Bacillus subtilis smpB SsrA-binding protein

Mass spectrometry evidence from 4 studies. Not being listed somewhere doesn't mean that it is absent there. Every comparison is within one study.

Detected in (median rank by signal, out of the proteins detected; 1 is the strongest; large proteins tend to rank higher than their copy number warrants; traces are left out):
* cultured cells — rank 840 of 1700 (2 studies)
* pellicle biofilm — rank 1400 of 2500 (1 study)

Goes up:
* ymcA deletion vs (p)ppGpp0 parent, late exponential phase — Bacillus subtilis 168 cells grown in LB — quantified only in ppGpp0 ΔymcA late exp. (n=4)